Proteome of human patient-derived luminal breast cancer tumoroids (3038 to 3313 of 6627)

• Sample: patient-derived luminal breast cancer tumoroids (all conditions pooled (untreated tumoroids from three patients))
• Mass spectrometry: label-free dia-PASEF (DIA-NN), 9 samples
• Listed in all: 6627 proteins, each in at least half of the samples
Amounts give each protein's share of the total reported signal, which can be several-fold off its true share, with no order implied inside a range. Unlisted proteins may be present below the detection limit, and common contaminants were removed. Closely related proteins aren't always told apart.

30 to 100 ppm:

| gene | accession | name |
| --- | --- | --- |
| ABCB7 | O75027 | Iron-sulfur clusters transporter ABCB7, mitochondrial |
| ACE | P12821 | Angiotensin-converting enzyme |
| ACTR10 | Q9NZ32 | Actin-related protein 10 |
| AGAP1 | Q9UPQ3 | Arf-GAP with GTPase, ANK repeat and PH domain-containing protein 1 |
| AGPAT1 | Q99943 | 1-acyl-sn-glycerol-3-phosphate acyltransferase alpha |
| AHCTF1 | Q8WYP5 | Protein ELYS |
| AHCYL2 | Q96HN2 | Adenosylhomocysteinase 3 |
| AIDA | Q96BJ3 | Axin interactor, dorsalization-associated protein |
| AK4 | P27144 | Adenylate kinase 4, mitochondrial |
| AKAP10 | O43572 | A-kinase anchor protein 10, mitochondrial |
| ALG11 | Q2TAA5 | GDP-Man:Man(3)GlcNAc(2)-PP-Dol alpha-1,2-mannosyltransferase |
| ANK3 | Q12955 | Ankyrin-3 |
| APPL2 | Q8NEU8 | DCC-interacting protein 13-beta |
| ARFGAP2 | Q8N6H7 | ADP-ribosylation factor GTPase-activating protein 2 |
| ARFGAP3 | Q9NP61 | ADP-ribosylation factor GTPase-activating protein 3 |
| ARL3 | P36405 | ADP-ribosylation factor-like protein 3 |
| ARRB1 | P49407 | Beta-arrestin-1 |
| ATG16L1 | Q676U5 | Autophagy-related protein 16-1 |
| ATG4B | Q9Y4P1 | Cysteine protease ATG4B |
| ATG9A | Q7Z3C6 | Autophagy-related protein 9A |
| ATP13A2 | Q9NQ11 | Polyamine-transporting ATPase 13A2 |
| ATPAF1 | Q5TC12 | ATP synthase mitochondrial F1 complex assembly factor 1 |
| AUP1 | Q9Y679 | Lipid droplet-regulating VLDL assembly factor AUP1 |
| AVEN | Q9NQS1 | Cell death regulator Aven |
| B3GAT3 | O94766 | Galactosylgalactosylxylosylprotein 3-beta-glucuronosyltransferase 3 |
| BDH2 | Q9BUT1 | Dehydrogenase/reductase SDR family member 6 |
| BLOC1S3 | Q6QNY0 | Biogenesis of lysosome-related organelles complex 1 subunit 3 |
| BMS1 | Q14692 | Ribosome biogenesis protein BMS1 homolog |
| BRAF | P15056 | Serine/threonine-protein kinase B-raf |
| CAPN7 | Q9Y6W3 | Calpain-7 |
| CCDC88C | Q9P219 | Protein Daple |
| CCDC90B | Q9GZT6 | Coiled-coil domain-containing protein 90B, mitochondrial |
| CDC42BPG | Q6DT37 | Serine/threonine-protein kinase MRCK gamma |
| CDK5RAP1 | Q96SZ6 | Mitochondrial tRNA methylthiotransferase CDK5RAP1 |
| CENPB | P07199 | Major centromere autoantigen B |
| CHMP2A | O43633 | Charged multivesicular body protein 2a |
| CHMP3 | Q9Y3E7 | Charged multivesicular body protein 3 |
| COQ3 | Q9NZJ6 | Ubiquinone biosynthesis O-methyltransferase, mitochondrial |
| COQ7 | Q99807 | NADPH-dependent 3-demethoxyubiquinone 3-hydroxylase, mitochondrial |
| CPD | O75976 | Carboxypeptidase D |
| CRNKL1 | Q9BZJ0 | Crooked neck-like protein 1 |
| CROCC | Q5TZA2 | Rootletin |
| CSNK1G3 | Q9Y6M4 | Casein kinase I isoform gamma-3 |
| CSRP1 | P21291 | Cysteine and glycine-rich protein 1 |
| CYBC1 | Q9BQA9 | Cytochrome b-245 chaperone 1 |
| CYP51A1 | Q16850 | Lanosterol 14-alpha demethylase |
| DBR1 | Q9UK59 | Lariat debranching enzyme |
| DCAF8 | Q5TAQ9 | DDB1- and CUL4-associated factor 8 |
| DCK | P27707 | Deoxycytidine kinase |
| DCUN1D1 | Q96GG9 | DCN1-like protein 1 |
| DHPS | P49366 | Deoxyhypusine synthase |
| DHRS1 | Q96LJ7 | Dehydrogenase/reductase SDR family member 1 |
| DHX16 | O60231 | Pre-mRNA-splicing factor ATP-dependent RNA helicase DHX16 |
| DHX57 | Q6P158 | Putative ATP-dependent RNA helicase DHX57 |
| DIMT1 | Q9UNQ2 | Dimethyladenosine transferase |
| DNAJC1 | Q96KC8 | DnaJ homolog subfamily C member 1 |
| DNASE2 | O00115 | Deoxyribonuclease-2-alpha |
| DOCK1 | Q14185 | Dedicator of cytokinesis protein 1 |
| DPCD | Q9BVM2 | Protein DPCD |
| DPH2 | Q9BQC3 | 2-(3-amino-3-carboxypropyl)histidine synthase subunit 2 |
| DTX3L | Q8TDB6 | E3 ubiquitin-protein ligase DTX3L |
| DUSP23 | Q9BVJ7 | Dual specificity protein phosphatase 23 |
| EHMT2 | Q96KQ7 | Histone-lysine N-methyltransferase EHMT2 |
| ELP2 | Q6IA86 | Elongator complex protein 2 |
| EMC7 | Q9NPA0 | Endoplasmic reticulum membrane protein complex subunit 7 |
| EMC8 | O43402 | ER membrane protein complex subunit 8 |
| ENPP1 | P22413 | Ectonucleotide pyrophosphatase/phosphodiesterase family member 1 |
| EPHB2 | P29323 | Ephrin type-B receptor 2 |
| EPS8L3 | Q8TE67 | Epidermal growth factor receptor kinase substrate 8-like protein 3 |
| F11R | Q9Y624 | Junctional adhesion molecule A |
| FAS | P25445 | Tumor necrosis factor receptor superfamily member 6 |
| FBXL18 | Q96ME1 | F-box/LRR-repeat protein 18 |
| FCSK | Q8N0W3 | L-fucose kinase |
| FHL2 | Q14192 | Four and a half LIM domains protein 2 |
| FITM2 | Q8N6M3 | Acyl-coenzyme A diphosphatase FITM2 |
| FKBP1A | P62942 | Peptidyl-prolyl cis-trans isomerase FKBP1A |
| G3BP2 | Q9UN86 | Ras GTPase-activating protein-binding protein 2 |
| GIT1 | Q9Y2X7 | ARF GTPase-activating protein GIT1 |
| GLA | P06280 | Alpha-galactosidase A |
| GMIP | Q9P107 | GEM-interacting protein |
| GOLGA7 | Q7Z5G4 | Golgin subfamily A member 7 |
| GOSR1 | O95249 | Golgi SNAP receptor complex member 1 |
| GPATCH4 | Q5T3I0 | G patch domain-containing protein 4 |
| GRIPAP1 | Q4V328 | GRIP1-associated protein 1 |
| GTF2F1 | P35269 | General transcription factor IIF subunit 1 |
| GTF2H3 | Q13889 | General transcription factor IIH subunit 3 |
| GTPBP10 | A4D1E9 | GTP-binding protein 10 |
| HACL1 | Q9UJ83 | 2-hydroxyacyl-CoA lyase 1 |
| HDDC2 | Q7Z4H3 | 5'-deoxynucleotidase HDDC2 |
| HEATR3 | Q7Z4Q2 | HEAT repeat-containing protein 3 |
| HECTD3 | Q5T447 | E3 ubiquitin-protein ligase HECTD3 |
| HKDC1 | Q2TB90 | Hexokinase HKDC1 |
| HTRA1 | Q92743 | Serine protease HTRA1 |
| HTRA2 | O43464 | Serine protease HTRA2, mitochondrial |
| HTT | P42858 | Huntingtin |
| IAH1 | Q2TAA2 | Isoamyl acetate-hydrolyzing esterase 1 homolog |
| ICAM1 | P05362 | Intercellular adhesion molecule 1 |
| INTS5 | Q6P9B9 | Integrator complex subunit 5 |
| ITPK1 | Q13572 | Inositol-tetrakisphosphate 1-kinase |
| KDELR1 | P24390 | ER lumen protein-retaining receptor 1 |
| KIF21B | O75037 | Kinesin-like protein KIF21B |
| KIFAP3 | Q92845 | Kinesin-associated protein 3 |
| KRI1 | Q8N9T8 | Protein KRI1 homolog |
| LAMTOR1 | Q6IAA8 | Ragulator complex protein LAMTOR1 |
| LARP7 | Q4G0J3 | La-related protein 7 |
| LEMD3 | Q9Y2U8 | Inner nuclear membrane protein Man1 |
| LPCAT2 | Q7L5N7 | Lysophosphatidylcholine acyltransferase 2 |
| LRATD2 | Q96KN1 | Protein LRATD2 |
| LSM3 | P62310 | U6 snRNA-associated Sm-like protein LSm3 |
| LTN1 | O94822 | E3 ubiquitin-protein ligase listerin |
| LY75 | O60449 | Lymphocyte antigen 75 |
| LYRM4 | Q9HD34 | LYR motif-containing protein 4 |
| LZTFL1 | Q9NQ48 | Leucine zipper transcription factor-like protein 1 |
| MAP3K5 | Q99683 | Mitogen-activated protein kinase kinase kinase 5 |
| MAP7D1 | Q3KQU3 | MAP7 domain-containing protein 1 |
| MARK2 | Q7KZI7 | Serine/threonine-protein kinase MARK2 |
| MEMO1 | Q9Y316 | Protein MEMO1 |
| METAP2 | P50579 | Methionine aminopeptidase 2 |
| METTL13 | Q8N6R0 | eEF1A lysine and N-terminal methyltransferase |
| MGAT1 | P26572 | Alpha-1,3-mannosyl-glycoprotein 2-beta-N-acetylglucosaminyltransferase |
| MGLL | Q99685 | Monoglyceride lipase |
| MINK1 | Q8N4C8 | Misshapen-like kinase 1 |
| MIOS | Q9NXC5 | GATOR2 complex protein MIOS |
| MISP | Q8IVT2 | Mitotic interactor and substrate of PLK1 |
| MOCS3 | O95396 | Adenylyltransferase and sulfurtransferase MOCS3 |
| MPG | P29372 | DNA-3-methyladenine glycosylase |
| MRPL14 | Q6P1L8 | Large ribosomal subunit protein uL14m |
| MRPL32 | Q9BYC8 | Large ribosomal subunit protein bL32m |
| MRPL35 | Q9NZE8 | Large ribosomal subunit protein bL35m |
| MRPL51 | Q4U2R6 | Large ribosomal subunit protein mL51 |
| MRPL53 | Q96EL3 | Large ribosomal subunit protein mL53 |
| MRPS11 | P82912 | Small ribosomal subunit protein uS11m |
| MRPS7 | Q9Y2R9 | Small ribosomal subunit protein uS7m |
| MRTFB | Q9ULH7 | Myocardin-related transcription factor B |
| MT-ND4 | P03905 | NADH-ubiquinone oxidoreductase chain 4 |
| MTFP1 | Q9UDX5 | Mitochondrial fission process protein 1 |
| MYCBP2 | O75592 | E3 ubiquitin-protein ligase MYCBP2 |
| NAA20 | P61599 | N-alpha-acetyltransferase 20 |
| NBAS | A2RRP1 | NBAS subunit of NRZ tethering complex |
| NCAPD2 | Q15021 | Condensin complex subunit 1 |
| NCK1 | P16333 | SH2/SH3 adapter protein NCK1 |
| NDUFA12 | Q9UI09 | NADH dehydrogenase [ubiquinone] 1 alpha subcomplex subunit 12 |
| NDUFA3 | O95167 | NADH dehydrogenase [ubiquinone] 1 alpha subcomplex subunit 3 |
| NDUFC2 | O95298 | NADH dehydrogenase [ubiquinone] 1 subunit C2 |
| NDUFS4 | O43181 | NADH dehydrogenase [ubiquinone] iron-sulfur protein 4, mitochondrial |
| NDUFS5 | O43920 | NADH dehydrogenase [ubiquinone] iron-sulfur protein 5 |
| NDUFV3 | P56181 | NADH dehydrogenase [ubiquinone] flavoprotein 3, mitochondrial |
| NID2 | Q14112 | Nidogen-2 |
| NOA1 | Q8NC60 | Nitric oxide-associated protein 1 |
| NOL11 | Q9H8H0 | Nucleolar protein 11 |
| NOS1AP | O75052 | Carboxyl-terminal PDZ ligand of neuronal nitric oxide synthase protein |
| NOSIP | Q9Y314 | Nitric oxide synthase-interacting protein |
| NR2F6 | P10588 | Nuclear receptor subfamily 2 group F member 6 |
| NRBP1 | Q9UHY1 | Nuclear receptor-binding protein |
| NUB1 | Q9Y5A7 | NEDD8 ultimate buster 1 |
| NUDT3 | O95989 | Diphosphoinositol polyphosphate phosphohydrolase 1 |
| NUP58 | Q9BVL2 | Nucleoporin p58/p45 |
| NUP85 | Q9BW27 | Nuclear pore complex protein Nup85 |
| OSBPL9 | Q96SU4 | Oxysterol-binding protein-related protein 9 |
| OSGEPL1 | Q9H4B0 | tRNA N6-adenosine threonylcarbamoyltransferase, mitochondrial |
| P4HA1 | P13674 | Prolyl 4-hydroxylase subunit alpha-1 |
| PAF1 | Q8N7H5 | RNA polymerase II-associated factor 1 homolog |
| PAG1 | Q9NWQ8 | Phosphoprotein associated with glycosphingolipid-enriched microdomains 1 |
| PARP14 | Q460N5 | Protein mono-ADP-ribosyltransferase PARP14 |
| PCIF1 | Q9H4Z3 | mRNA (2'-O-methyladenosine-N(6)-)-methyltransferase |
| PDCD5 | O14737 | Programmed cell death protein 5 |
| PDK1 | Q15118 | [Pyruvate dehydrogenase (acetyl-transferring)] kinase isozyme 1, mitochondrial |
| PDPK1 | O15530 | 3-phosphoinositide-dependent protein kinase 1 |
| PEA15 | Q15121 | Astrocytic phosphoprotein PEA-15 |
| PELO | Q9BRX2 | Protein pelota homolog |
| PEX3 | P56589 | Peroxisomal biogenesis factor 3 |
| PFDN1 | O60925 | Prefoldin subunit 1 |
| PFDN4 | Q9NQP4 | Prefoldin subunit 4 |
| PIK3C2B | O00750 | Phosphatidylinositol 4-phosphate 3-kinase C2 domain-containing subunit beta |
| PIK3R4 | Q99570 | Phosphoinositide 3-kinase regulatory subunit 4 |
| PIN4 | Q9Y237 | Peptidyl-prolyl cis-trans isomerase NIMA-interacting 4 |
| PKN2 | Q16513 | Serine/threonine-protein kinase N2 |
| PLEK2 | Q9NYT0 | Pleckstrin-2 |
| PLOD1 | Q02809 | Procollagen-lysine,2-oxoglutarate 5-dioxygenase 1 |
| PLRG1 | O43660 | Pleiotropic regulator 1 |
| POFUT2 | Q9Y2G5 | GDP-fucose protein O-fucosyltransferase 2 |
| POGLUT1 | Q8NBL1 | Protein O-glucosyltransferase 1 |
| PPFIBP2 | Q8ND30 | Liprin-beta-2 |
| PPP1R12A | O14974 | Protein phosphatase 1 regulatory subunit 12A |
| PRKRA | O75569 | Interferon-inducible double-stranded RNA-dependent protein kinase activator A |
| PRPF38B | Q5VTL8 | Pre-mRNA-splicing factor 38B |
| PRPF39 | Q86UA1 | Pre-mRNA-processing factor 39 |
| PRPF4 | O43172 | U4/U6 small nuclear ribonucleoprotein Prp4 |
| PRTFDC1 | Q9NRG1 | Phosphoribosyltransferase domain-containing protein 1 |
| PSME4 | Q14997 | Proteasome activator complex subunit 4 |
| PSMG2 | Q969U7 | Proteasome assembly chaperone 2 |
| PYM1 | Q9BRP8 | Partner of Y14 and mago |
| RAB27A | P51159 | Ras-related protein Rab-27A |
| RAB3GAP1 | Q15042 | Rab3 GTPase-activating protein catalytic subunit |
| RBBP9 | O75884 | Serine hydrolase RBBP9 |
| RBM12 | Q9NTZ6 | RNA-binding protein 12 |
| RBM15 | Q96T37 | RNA-binding protein 15 |
| RDX | P35241 | Radixin |
| RFC4 | P35249 | Replication factor C subunit 4 |
| RFT1 | Q96AA3 | Man(5)GlcNAc(2)-PP-dolichol translocation protein RFT1 |
| RHBDD1 | Q8TEB9 | Rhomboid-related protein 4 |
| RHOT1 | Q8IXI2 | Mitochondrial Rho GTPase 1 |
| RING1 | Q06587 | E3 ubiquitin-protein ligase RING1 |
| RMC1 | Q96DM3 | Regulator of MON1-CCZ1 complex |
| RMND1 | Q9NWS8 | Required for meiotic nuclear division protein 1 homolog |
| RRP8 | O43159 | Ribosomal RNA-processing protein 8 |
| RTF1 | Q92541 | RNA polymerase-associated protein RTF1 homolog |
| RTKN | Q9BST9 | Rhotekin |
| SAFB2 | Q14151 | Scaffold attachment factor B2 |
| SCIN | Q9Y6U3 | Scinderin |
| SCPEP1 | Q9HB40 | Retinoid-inducible serine carboxypeptidase |
| SCYL2 | Q6P3W7 | SCY1-like protein 2 |
| SEH1L | Q96EE3 | Nucleoporin SEH1 |
| SELENOF | O60613 | Selenoprotein F |
| SELENOO | Q9BVL4 | Protein adenylyltransferase SelO, mitochondrial |
| SENP3 | Q9H4L4 | Sentrin-specific protease 3 |
| SERINC5 | Q86VE9 | Serine incorporator 5 |
| SF3A2 | Q15428 | Splicing factor 3A subunit 2 |
| SH3BGRL2 | Q9UJC5 | SH3 domain-binding glutamic acid-rich-like protein 2 |
| SH3KBP1 | Q96B97 | SH3 domain-containing kinase-binding protein 1 |
| SH3PXD2B | A1X283 | SH3 and PX domain-containing protein 2B |
| SHC1 | P29353 | SHC-transforming protein 1 |
| SHTN1 | A0MZ66 | Shootin-1 |
| SIRT5 | Q9NXA8 | NAD-dependent protein deacylase sirtuin-5, mitochondrial |
| SLC12A9 | Q9BXP2 | Solute carrier family 12 member 9 |
| SLC16A3 | O15427 | Monocarboxylate transporter 4 |
| SLC30A1 | Q9Y6M5 | Proton-coupled zinc antiporter SLC30A1 |
| SLC44A3 | Q8N4M1 | Choline transporter-like protein 3 |
| SMYD5 | Q6GMV2 | Protein-lysine N-trimethyltransferase SMYD5 |
| SNX17 | Q15036 | Sorting nexin-17 |
| SORL1 | Q92673 | Sortilin-related receptor |
| SOWAHC | Q53LP3 | Ankyrin repeat domain-containing protein SOWAHC |
| SPCS3 | P61009 | Signal peptidase complex subunit 3 |
| STAM | Q92783 | Signal transducing adapter molecule 1 |
| STX16 | O14662 | Syntaxin-16 |
| STXBP5 | Q5T5C0 | Syntaxin-binding protein 5 |
| SULT1A3/SULT1A4 | P0DMM9 | Sulfotransferase 1A3 |
| SURF1 | Q15526 | Surfeit locus protein 1 |
| TACO1 | Q9BSH4 | Translational activator of cytochrome c oxidase 1 |
| TBP | P20226 | TATA-box-binding protein |
| TELO2 | Q9Y4R8 | Telomere length regulation protein TEL2 homolog |
| THEM4 | Q5T1C6 | Acyl-coenzyme A thioesterase THEM4 |
| THG1L | Q9NWX6 | Probable tRNA(His) guanylyltransferase |
| TIMM23 | O14925 | Mitochondrial import inner membrane translocase subunit Tim23 |
| TMBIM1 | Q969X1 | Protein lifeguard 3 |
| TMEM106B | Q9NUM4 | Transmembrane protein 106B |
| TMEM11 | P17152 | Transmembrane protein 11, mitochondrial |
| TMEM30A | Q9NV96 | Cell cycle control protein 50A |
| TMEM41B | Q5BJD5 | Transmembrane protein 41B |
| TMEM87B | Q96K49 | Transmembrane protein 87B |
| TMT1B | Q6UX53 | Thiol S-methyltransferase TMT1B |
| TMTC3 | Q6ZXV5 | Protein O-mannosyl-transferase TMTC3 |
| TPRKB | Q9Y3C4 | EKC/KEOPS complex subunit TPRKB |
| TRAM1 | Q15629 | Translocating chain-associated membrane protein 1 |
| TRIM47 | Q96LD4 | E3 ubiquitin-protein ligase TRIM47 |
| TRMT112 | Q9UI30 | Multifunctional methyltransferase subunit TRM112-like protein |
| TRMT1L | Q7Z2T5 | tRNA (guanine(27)-N(2))-dimethyltransferase |
| TRPM4 | Q8TD43 | Transient receptor potential cation channel subfamily M member 4 |
| UBQLN1 | Q9UMX0 | Ubiquilin-1 |
| UBTF | P17480 | Nucleolar transcription factor 1 |
| UNC13B | O14795 | Protein unc-13 homolog B |
| USP11 | P51784 | Ubiquitin carboxyl-terminal hydrolase 11 |
| USP24 | Q9UPU5 | Ubiquitin carboxyl-terminal hydrolase 24 |
| UXS1 | Q8NBZ7 | UDP-glucuronic acid decarboxylase 1 |
| VPS50 | Q96JG6 | Syndetin |
| VPS52 | Q8N1B4 | Vacuolar protein sorting-associated protein 52 homolog |
| VTI1B | Q9UEU0 | Vesicle transport through interaction with t-SNAREs homolog 1B |
| WBP11 | Q9Y2W2 | WW domain-binding protein 11 |
| WDR7 | Q9Y4E6 | WD repeat-containing protein 7 |
| XPC | Q01831 | DNA repair protein complementing XP-C cells |
| XPO5 | Q9HAV4 | Exportin-5 |
| XRN1 | Q8IZH2 | 5'-3' exoribonuclease 1 |
| YAP1 | P46937 | Transcriptional coactivator YAP1 |
| YIPF6 | Q96EC8 | Protein YIPF6 |
| ZNF326 | Q5BKZ1 | DBIRD complex subunit ZNF326 |
| ZNF638 | Q14966 | Zinc finger protein 638 |